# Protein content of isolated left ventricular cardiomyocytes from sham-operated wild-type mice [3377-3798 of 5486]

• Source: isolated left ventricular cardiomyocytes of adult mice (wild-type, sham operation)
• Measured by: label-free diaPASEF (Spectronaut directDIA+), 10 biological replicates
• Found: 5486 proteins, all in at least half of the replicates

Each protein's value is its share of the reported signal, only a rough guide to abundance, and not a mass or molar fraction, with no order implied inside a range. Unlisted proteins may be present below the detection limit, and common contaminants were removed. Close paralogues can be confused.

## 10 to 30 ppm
• Aars1, Alanine--tRNA ligase, cytoplasmic
• Adck5, Uncharacterized aarF domain-containing protein kinase 5
• Ahcyl2, Putative adenosylhomocysteinase 3
• Aldoart2, Fructose-bisphosphate aldolase
• Amfr, E3 ubiquitin-protein ligase AMFR
• Ankhd1, Ankyrin repeat and KH domain containing 1
• Ankrd17, Ankyrin repeat domain-containing protein 17
• Anp32b, Acidic leucine-rich nuclear phosphoprotein 32 family member B
• Aprt, Adenine phosphoribosyltransferase
• Araf, Serine/threonine-protein kinase A-Raf
• Arsb, Arylsulfatase B
• Atg5, Autophagy protein 5
• Atp6v1h, V-type proton ATPase subunit H
• Atpsckmt, ATP synthase subunit C lysine N-methyltransferase
• Bnip1, Vesicle transport protein SEC20
• C2cd2l, Phospholipid transfer protein C2CD2L
• Ccdc124, Coiled-coil domain-containing protein 124
• Ccdc159, Coiled-coil domain-containing protein 159
• Ccny, Cyclin-Y
• Cfh, Complement factor H
• Chchd10, Coiled-coil-helix-coiled-coil-helix domain containing 10
• Chchd7, Coiled-coil-helix-coiled-coil-helix domain-containing protein 7
• Clasp2, CLIP-associating protein 2
• Clec2d, C-type lectin domain family 2 member D
• Cmtr1, Cap-specific mRNA (nucleoside-2'-O-)-methyltransferase 1
• Crkl, Crk-like protein
• Cryl1, Lambda-crystallin homolog
• Cyp27a1, Sterol 26-hydroxylase, mitochondrial
• Cyp2d22, Cytochrome P450
• Denr, Density-regulated protein
• Dhx8, ATP-dependent RNA helicase DHX8
• Diaph1, Protein diaphanous homolog 1
• Dnajb5, DnaJ homolog subfamily B member 5
• Dnajc4, DnaJ homolog subfamily C member 4
• Dnajc7, DnaJ homolog subfamily C member 7
• Dst, Dystonin
• Dtd1, D-aminoacyl-tRNA deacylase 1
• Ebf3, Transcription factor COE3
• Ece1, Endothelin-converting enzyme 1
• Emc9, ER membrane protein complex subunit 9
• Eps15l1, Epidermal growth factor receptor substrate 15-like 1
• Exoc1, Exocyst complex component 1
• F3, Tissue factor
• Faf1, FAS-associated factor 1
• Fbxl20, F-box/LRR-repeat protein 20
• Fth1, Ferritin heavy chain
• Galk1, Galactokinase
• Galk2, N-acetylgalactosamine kinase
• Galm, Galactose mutarotase
• Galnt1, Polypeptide N-acetylgalactosaminyltransferase 1
• Ggcx, Vitamin K-dependent gamma-carboxylase
• Gmppb, Mannose-1-phosphate guanylyltransferase catalytic subunit beta
• Gpat4, Glycerol-3-phosphate acyltransferase 4
• Gtpbp8, GTP-binding protein 8
• Gucy1a2, guanylate cyclase
• Hfe, Hereditary hemochromatosis protein homolog
• Higd1b, HIG1 domain family member 1B
• Ighm, Immunoglobulin heavy constant mu
• Impdh1, Inosine-5'-monophosphate dehydrogenase 1
• Klc2, Kinesin light chain
• Llgl1, Lethal(2) giant larvae protein homolog 1
• Lmcd1, LIM and cysteine-rich domains protein 1
• Lrba, Lipopolysaccharide-responsive and beige-like anchor protein
• Man1c1, alpha-1,2-Mannosidase
• Man2a1, Alpha-mannosidase 2
• Map2k1, Dual specificity mitogen-activated protein kinase kinase 1
• Map4k4, Mitogen-activated protein kinase kinase kinase kinase 4
• Me2, NAD-dependent malic enzyme, mitochondrial
• Mical1, [F-actin]-monooxygenase MICAL1
• Mkrn2, E3 ubiquitin-protein ligase makorin-2
• Mrc2, C-type mannose receptor 2
• Mtmr2, Phosphatidylinositol-3,5-bisphosphate 3-phosphatase MTMR2
• Naglu, Alpha-N-acetylglucosaminidase
• Ncoa5, Nuclear receptor coactivator 5
• Nefl, Neurofilament light polypeptide
• Nol3, Nucleolar protein 3
• Nolc1, Nucleolar and coiled-body phosphoprotein 1
• Nt5c1a, Cytosolic 5'-nucleotidase 1A
• Nudt16, U8 snoRNA-decapping enzyme
• Nudt3, Diphosphoinositol polyphosphate phosphohydrolase 1
• Nup98, Nuclear pore complex protein Nup98-Nup96
• Parp3, Protein mono-ADP-ribosyltransferase PARP3
• Pcyt1a, Choline-phosphate cytidylyltransferase A
• Pdap1, 28 kDa heat- and acid-stable phosphoprotein
• Pde12, 2',5'-phosphodiesterase 12
• Pde3a, cGMP-inhibited 3',5'-cyclic phosphodiesterase 3A
• Pelp1, Proline-, glutamic acid- and leucine-rich protein 1
• Pex14, Peroxisomal membrane protein PEX14
• Pla2g15, Lysosomal phospholipase A and acyltransferase
• Plxdc2, Plexin domain-containing protein 2
• Plxnb1, Plexin-B1
• Ppfibp1, Liprin-beta-1
• Ppp3cb, Serine/threonine-protein phosphatase 2B catalytic subunit beta isoform
• Prelid2, PRELI domain-containing protein 2
• Prorp, Mitochondrial ribonuclease P catalytic subunit
• Prpf31, U4/U6 small nuclear ribonucleoprotein Prp31
• Prpsap2, Phosphoribosyl pyrophosphate synthase-associated protein 2
• Ptk2, Focal adhesion kinase 1
• Ptpn1, Tyrosine-protein phosphatase non-receptor type 1
• QNG1, Queuosine 5'-phosphate N-glycosylase/hydrolase
• Qtrt1, Queuine tRNA-ribosyltransferase catalytic subunit 1
• Rabggta, Geranylgeranyl transferase type-2 subunit alpha
• Rad23b, UV excision repair protein RAD23 homolog B
• Rae1, mRNA export factor
• Ranbp1, Ran-specific GTPase-activating protein
• Reep1, Receptor expression-enhancing protein
• Rilp, Rab-interacting lysosomal protein
• Rps10, Small ribosomal subunit protein eS10
• Rps6ka3, Ribosomal protein S6 kinase alpha-3
• Rsl1d1, Ribosomal L1 domain-containing protein 1
• Selenoo, Protein adenylyltransferase SelO, mitochondrial
• Serpinb1a, Leukocyte elastase inhibitor A
• Serping1, Plasma protease C1 inhibitor
• Sf3a2, Splicing factor 3a, subunit 2
• Sft2d2, Vesicle transport protein SFT2B
• Shank3, SH3 and multiple ankyrin repeat domains protein 3
• Sipa1, Signal-induced proliferation-associated protein 1
• Slc2a3, Solute carrier family 2, facilitated glucose transporter member 3
• Slc9a6, Sodium/hydrogen exchanger 6
• Smarca4, SWI/SNF-related matrix-associated actin-dependent regulator of chromatin subfamily A member 4
• Smpd4, Sphingomyelin phosphodiesterase 4
• Sncg, Gamma-synuclein
• Stx7, Syntaxin-7
• Supt5h, Transcription elongation factor SPT5
• Tbl3, Transducin beta-like protein 3
• Tm9sf1, Transmembrane 9 superfamily member 1
• Tmem106b, Transmembrane protein 106B
• Tomm34, Mitochondrial import receptor subunit TOM34
• Trip12, E3 ubiquitin-protein ligase TRIP12
• Ube2o, (E3-independent) E2 ubiquitin-conjugating enzyme UBE2O
• Ube3b, Ubiquitin-protein ligase E3B
• Vps53, Vacuolar protein sorting-associated protein 53 homolog
• Vta1, Vacuolar protein sorting-associated protein VTA1 homolog
• Zyx, Zyxin

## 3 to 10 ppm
• 2900026A02Rik, RIKEN cDNA 2900026A02 gene
• Aak1, AP2-associated protein kinase 1
• Acsl4, Long-chain-fatty-acid--CoA ligase 4
• Acsl5, Long-chain-fatty-acid--CoA ligase 5
• Acss2, propionate--CoA ligase
• Actr1b, Beta-centractin
• Acy3, N-acyl-aromatic-L-amino acid amidohydrolase (carboxylate-forming)
• Adprh, ADP-ribosylhydrolase ARH1
• Ago3, Protein argonaute-3
• Ahcyl1, S-adenosylhomocysteine hydrolase-like protein 1
• Akap7, A-kinase anchor protein 7 isoform gamma
• Akt2, RAC-beta serine/threonine-protein kinase
• Alg3, Dol-P-Man:Man(5)GlcNAc(2)-PP-Dol alpha-1,3-mannosyltransferase
• Ano10, Anoctamin-10
• Ano6, Anoctamin-6
• Arap1, Arf-GAP with Rho-GAP domain, ANK repeat and PH domain-containing protein 1
• Arl6, ADP-ribosylation factor-like protein 6
• Armc8, Armadillo repeat-containing protein 8
• Arpin, Arpin
• Atp1b2, Sodium/potassium-transporting ATPase subunit beta-2
• Atp6v1d, V-type proton ATPase subunit D
• Birc6, Dual E2 ubiquitin-conjugating enzyme/E3 ubiquitin-protein ligase BIRC6
• Bles03, UPF0696 protein C11orf68 homolog
• Bloc1s2, Biogenesis of lysosome-related organelles complex 1 subunit 2
• Borcs5, BLOC-1-related complex subunit 5
• Bpnt2, Golgi-resident adenosine 3',5'-bisphosphate 3'-phosphatase
• Ca8, Carbonic anhydrase-related protein
• Carhsp1, Calcium-regulated heat stable protein 1
• Carm1, Histone-arginine methyltransferase CARM1
• Carnmt1, Carnosine N-methyltransferase
• Cast, Calpastatin
• Cbx3, Chromobox protein homolog 3
• Ccar2, Cell cycle and apoptosis regulator protein 2
• Ccz1, Vacuolar fusion protein CCZ1 homolog
• Cd44, CD44 antigen
• Cdc34, Ubiquitin-conjugating enzyme E2 R1
• Cdc42bpa, Serine/threonine-protein kinase MRCK alpha
• Chmp2b, Charged multivesicular body protein 2b
• Cldnd1, Claudin domain-containing protein 1
• Clint1, Clathrin interactor 1
• Clns1a, Methylosome subunit pICln
• Coro7, Coronin-7
• Cox10, Protoheme IX farnesyltransferase, mitochondrial
• Cox11, Cytochrome c oxidase assembly protein COX11, mitochondrial
• Cpsf1, Cleavage and polyadenylation specificity factor subunit 1
• Cpsf3, Cleavage and polyadenylation specificity factor subunit 3
• Cpsf6, Cleavage and polyadenylation specificity factor subunit 6
• Crtap, Cartilage-associated protein
• Csad, Cysteine sulfinic acid decarboxylase
• Csrp2, Cysteine and glycine-rich protein 2
• Ctbp2, C-terminal-binding protein 2
• Ctcf, Transcriptional repressor CTCF
• Ctps1, CTP synthase 1
• Cyrib, CYFIP-related Rac1 interactor B
• Dab2, Disabled homolog 2
• Dcaf7, DDB1- and CUL4-associated factor 7
• Dcun1d1, DCN1-like protein 1
• Ddc, Aromatic-L-amino-acid decarboxylase
• Dhrs11, Dehydrogenase/reductase SDR family member 11
• Dhx29, ATP-dependent RNA helicase DHX29
• Dhx38, RNA helicase
• Dlg2, Disks large homolog 2
• Dmac2, Distal membrane-arm assembly complex protein 2
• Dock6, Dedicator of cytokinesis protein 6
• Dpep1, Dipeptidase 1
• Dpp9, Dipeptidyl peptidase 9
• Dpysl4, Dihydropyrimidinase-related protein 4
• Dynlt3, Dynein light chain Tctex-type 3
• Eif2b1, Translation initiation factor eIF2B subunit alpha
• Eif4b, Eukaryotic translation initiation factor 4B
• Elovl1, Very long chain fatty acid elongase 1
• Elp1, Elongator complex protein 1
• Elp3, Elongator complex protein 3
• Emd, Emerin
• Emilin1, EMILIN-1
• Ergic2, Endoplasmic reticulum-Golgi intermediate compartment protein 2
• Exosc2, Exosome complex component RRP4
• Exosc4, Exosome complex component RRP41
• Fam98c, Family with sequence similarity 98, member C
• Farp1, FERM, ARHGEF and pleckstrin domain-containing protein 1
• Fbp2, Fructose-1,6-bisphosphatase isozyme 2
• Fem1aa, Protein fem-1 homolog A-A
• Fgf2, Fibroblast growth factor 2
• Filip1, Filamin-A-interacting protein 1
• Fkbp5, Peptidyl-prolyl cis-trans isomerase FKBP5
• Flt1, Vascular endothelial growth factor receptor 1
• Fmnl1, Formin-like protein 1
• Fxr2, FMR1 autosomal homolog 2
• Fyco1, FYVE and coiled-coil domain-containing protein 1
• G3bp1, Ras GTPase-activating protein-binding protein 1
• G6pc3, Glucose-6-phosphatase 3
• Gbf1, Golgi-specific brefeldin A-resistance guanine nucleotide exchange factor 1
• Gclm, Glutamate--cysteine ligase regulatory subunit
• Gde1, Glycerophosphodiester phosphodiesterase 1
• Ggct, Gamma-glutamylcyclotransferase
• Gltp, Glycolipid transfer protein
• Gm20441, Predicted gene 20441
• Gng11, Guanine nucleotide-binding protein G(I)/G(S)/G(O) subunit gamma-11
• Gorasp2, Golgi reassembly-stacking protein 2
• Gpld1, Phosphatidylinositol-glycan-specific phospholipase D
• Grb10, Growth factor receptor-bound protein 10
• Gsr, Glutathione reductase, mitochondrial
• Gtf3c1, General transcription factor 3C polypeptide 1
• Hacl1, 2-hydroxyacyl-CoA lyase 1
• Hbs1l, HBS1-like protein
• Heatr5b, HEAT repeat-containing protein 5B
• Hgfac, Hepatocyte growth factor activator serine protease
• Hgs, Hepatocyte growth factor-regulated tyrosine kinase substrate
• Hip1, Huntingtin-interacting protein 1
• Htt, Huntingtin
• Idi1, Isopentenyl-diphosphate Delta-isomerase 1
• Ighv1-81, Immunoglobulin heavy variable 1-81
• Igkv6-15, Immunoglobulin kappa variable 6-15
• Il1rap, Interleukin-1 receptor accessory protein
• Ilkap, Integrin-linked kinase-associated serine/threonine phosphatase 2C
• Ints10, Integrator complex subunit 10
• Ints11, Integrator complex subunit 11
• Iqsec1, IQ motif and SEC7 domain-containing protein 1
• Itga2b, Integrin alpha-IIb
• Itih3, Inter-alpha-trypsin inhibitor heavy chain H3
• Iws1, Protein IWS1 homolog
• Kcnj3, G protein-activated inward rectifier potassium channel 1
• Kdsr, 3-ketodihydrosphingosine reductase
• Kidins220, Kinase D-interacting substrate 220
• Klhl31, Kelch-like 31
• Kpna1, Importin subunit alpha-5
• Larp7, La-related protein 7
• Las1l, Ribosomal biogenesis protein LAS1L
• Lcmt1, Leucine carboxyl methyltransferase 1
• Lpp, Lipoma-preferred partner homolog
• Lrch1, Leucine-rich repeat and calponin homology domain-containing protein 1
• Lsm2, U6 snRNA-associated Sm-like protein LSm2
• Lsm7, U6 snRNA-associated Sm-like protein LSm7
• Lypla2, Acyl-protein thioesterase 2
• Map1a, Microtubule-associated protein 1A
• Map2k4, Dual specificity mitogen-activated protein kinase kinase 4
• Mapkapk2, MAP kinase-activated protein kinase 2
• Metap1, Methionine aminopeptidase 1
• Mfap4, Microfibril-associated glycoprotein 4
• Mgat1, Alpha-1,3-mannosyl-glycoprotein 2-beta-N-acetylglucosaminyltransferase
• Mical2, [F-actin]-monooxygenase MICAL2
• Miga2, Mitoguardin 2
• Mlst8, Target of rapamycin complex subunit LST8
• Mon1a, Vacuolar fusion protein MON1 homolog A
• Mon2, Protein MON2 homolog
• Mrpl52, Large ribosomal subunit protein mL52
• Mrs2, Magnesium transporter MRS2 homolog, mitochondrial
• Mterf4, Transcription termination factor 4, mitochondrial
• Mtfmt, Methionyl-tRNA formyltransferase, mitochondrial
• Mtif3, Translation initiation factor IF-3, mitochondrial
• Mtrf1l, Peptide chain release factor 1-like, mitochondrial
• Mtus1, Mitochondrial tumor suppressor 1
• Napg, Gamma-soluble NSF attachment protein
• Naprt, Nicotinate phosphoribosyltransferase
• Ncbp1, Nuclear cap-binding protein subunit 1
• Ndrg1, Protein NDRG1
• Ndrg4, Protein NDRG4
• Nefm, Neurofilament medium polypeptide
• Nelfb, Negative elongation factor B
• Nol9, Polynucleotide 5'-hydroxyl-kinase NOL9
• Nudcd2, NudC domain-containing protein 2
• Nup160, Nuclear pore complex protein Nup160
• Nup62, Nuclear pore glycoprotein p62
• Odr4, Protein odr-4 homolog
• Oxld1, Oxidoreductase-like domain-containing protein 1
• P01644, Ig kappa chain V-V region HP R16.7
• Pafah2, Platelet-activating factor acetylhydrolase 2, cytoplasmic
• Paip2, Polyadenylate-binding protein-interacting protein 2
• Pak1ip1, p21-activated protein kinase-interacting protein 1
• Parp4, Protein mono-ADP-ribosyltransferase PARP4
• Parp9, Protein mono-ADP-ribosyltransferase PARP9
• Pcm1, Pericentriolar material 1 protein
• Pcnp, PEST proteolytic signal-containing nuclear protein
• Pdcd5, Programmed cell death protein 5
• Pdcl, Phosducin-like protein
• Pdss2, All trans-polyprenyl-diphosphate synthase PDSS2
• Pdzd8, PDZ domain-containing protein 8
• Pea15, Astrocytic phosphoprotein PEA-15
• Pgm3, Phosphoacetylglucosamine mutase
• Pgpep1, Pyroglutamyl-peptidase 1
• Phospho1, Phosphoethanolamine/phosphocholine phosphatase
• Pigbos1, MCG1034862
• Pik3r1, Phosphatidylinositol 3-kinase regulatory subunit alpha
• Pik3r4, Phosphoinositide 3-kinase regulatory subunit 4
• Pip4k2a, Phosphatidylinositol 5-phosphate 4-kinase type-2 alpha
• Pip4k2b, Phosphatidylinositol 5-phosphate 4-kinase type-2 beta
• Pitpnc1, Cytoplasmic phosphatidylinositol transfer protein 1
• Pkn2, Serine/threonine-protein kinase N2
• Plcb3, 1-phosphatidylinositol 4,5-bisphosphate phosphodiesterase beta-3
• Plcg1, 1-phosphatidylinositol 4,5-bisphosphate phosphodiesterase gamma-1
• Plcg2, 1-phosphatidylinositol 4,5-bisphosphate phosphodiesterase gamma-2
• Plekha6, Pleckstrin homology domain-containing family A member 6
• Plekho2, Pleckstrin homology domain-containing family O member 2
• Pnkd, Probable thioesterase PNKD
• Ppcs, Phosphopantothenate--cysteine ligase
• Ppp2r5c, Serine/threonine-protein phosphatase 2A 56 kDa regulatory subunit gamma isoform
• Ppp6r3, Serine/threonine-protein phosphatase 6 regulatory subunit 3
• Prmt5, Protein arginine N-methyltransferase 5
• Psme4, Proteasome activator complex subunit 4
• Ptp4a3, Protein tyrosine phosphatase type IVA 3
• Ptpn9, Tyrosine-protein phosphatase non-receptor type 9
• Q8BN57, Protein C3orf33 homolog
• Rab27a, Ras-related protein Rab-27A
• Rab31, Ras-related protein Rab-31
• Rab3gap2, RAB3 GTPase activating protein subunit 2
• Rabif, Guanine nucleotide exchange factor MSS4
• Rabl3, Rab-like protein 3
• Ranbp17, Ran-binding protein 17
• Ranbp2, E3 SUMO-protein ligase RanBP2
• Raph1, Ras association (RalGDS/AF-6) and pleckstrin homology domains 1
• Rbbp4, Histone-binding protein RBBP4
• Rbbp5, Retinoblastoma-binding protein 5
• Rbm22, Pre-mRNA-splicing factor RBM22
• Rbm3, RNA-binding protein 3
• Rbp1, Retinol-binding protein 1
• Rbpj, Recombining binding protein suppressor of hairless
• Retreg2, Reticulophagy regulator 2
• Retreg3, Reticulophagy regulator 3
• Rnf7, RING-box protein 2
• Rpa1, Replication protein A 70 kDa DNA-binding subunit
• Rpap1, RNA polymerase II-associated protein 1
• Rpp30, Ribonuclease P protein subunit p30
• Rragc, Ras-related GTP-binding protein C
• Rrp12, RRP12-like protein
• Rufy1, RUN and FYVE domain-containing protein 1
• Scamp3, Secretory carrier-associated membrane protein 3
• Scrn3, Secernin-3
• Sdcbp, Syntenin-1
• Sdf2l1, Stromal cell-derived factor 2-like protein 1
• Sdhaf4, Succinate dehydrogenase assembly factor 4, mitochondrial
• Selenow, Selenoprotein W
• Sema4b, Semaphorin-4B
• Sema7a, Semaphorin-7A
• Septin10, Septin-10
• Septin6, Septin-6
• Serpind1, Heparin cofactor 2
• Sf1, Splicing factor 1
• Sf3b2, Splicing factor 3B subunit 2
• Sidt2, SID1 transmembrane family member 2
• Slc14a1, Urea transporter 1
• Slc33a1, Acetyl-coenzyme A transporter 1
• Slc9a1, Sodium/hydrogen exchanger 1
• Sms, Spermine synthase
• Smyd2, N-lysine methyltransferase SMYD2
• Snapin, SNARE-associated protein Snapin
• Snrpb2, U2 small nuclear ribonucleoprotein B''
• Snrpf, Small nuclear ribonucleoprotein F
• Sptbn2, Spectrin beta chain
• Srp9, Signal recognition particle 9 kDa protein
• Stat5b, Signal transducer and activator of transcription 5B
• Stk10, Serine/threonine-protein kinase 10
• Strip1, Striatin-interacting protein 1
• Stx5, Syntaxin-5
• Sult1a1, Sulfotransferase
• Tacc2, Transforming, acidic coiled-coil containing protein 2
• Tbc1d15, TBC1 domain family member 15
• Tbc1d9b, TBC1 domain family member 9B
• Tm9sf3, Transmembrane 9 superfamily member 3
• Tmem222, Transmembrane protein 222
• Tnc, Tenascin
• Tor1a, Torsin-1A
• Tor3a, Torsin-3A
• Trim55, Tripartite motif-containing 55
• Triobp, TRIO and F-actin-binding protein
• Ttc39b, Tetratricopeptide repeat protein 39B
• Tuba8, Tubulin alpha-8 chain
• Txndc9, Thioredoxin domain-containing protein 9
• U2af1, Splicing factor U2AF 35 kDa subunit
• Uap1l1, UDP-N-acetylhexosamine pyrophosphorylase-like protein 1
• Uba3, NEDD8-activating enzyme E1 catalytic subunit
• Uba6, Ubiquitin-like modifier-activating enzyme 6
• Ube2k, Ubiquitin-conjugating enzyme E2 K
• Ube2v2, Ubiquitin-conjugating enzyme E2 variant 2
• Ube2z, Ubiquitin-conjugating enzyme E2 Z
• Ubr2, E3 ubiquitin-protein ligase UBR2
• Ubxn1, UBX domain-containing protein 1
• Usp39, Ubiquitin carboxyl-terminal hydrolase 39
• Vipas39, Spermatogenesis-defective protein 39 homolog
• Vps11, Vacuolar protein sorting-associated protein 11 homolog
• Vps28, Vacuolar protein sorting-associated protein 28 homolog
• Vps33a, Vacuolar protein sorting-associated protein 33A
• Vti1b, Vesicle transport through interaction with t-SNAREs homolog 1B
• Wwp1, NEDD4-like E3 ubiquitin-protein ligase WWP1
• Yif1b, Protein YIF1B
• Yipf4, Protein YIPF4
• Ythdf2, YTH domain-containing family protein 2
• Znf330, Zinc finger protein 330
• Znf512, Zinc finger protein 512